# C10:0 N-Acyl tyrosine

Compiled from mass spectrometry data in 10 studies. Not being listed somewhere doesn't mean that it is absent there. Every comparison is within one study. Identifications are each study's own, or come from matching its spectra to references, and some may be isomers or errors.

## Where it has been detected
- cultured cells (Bacillus subtilis)  4 studies
- cultured cells (Bacillus cereus)  1 study
- cultured cells (Escherichia coli)  1 study
- cultured cells (Pseudomonas aeruginosa)  1 study
- cultured cells (Pseudomonas chlororaphis)  1 study
- cultured cells (Pseudomonas chlororaphis with Bacillus subtilis)  1 study
- cultured cells (Staphylococcus aureus)  1 study
- cultured cells (unidentified bacterium (cheese culture strain JB182))  1 study

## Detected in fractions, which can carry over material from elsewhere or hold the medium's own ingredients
- cultured cells, culture medium (Cutibacterium acnes)  1 study
- fermenting apple juice, supernatant (microbial community with Malus domestica)  1 study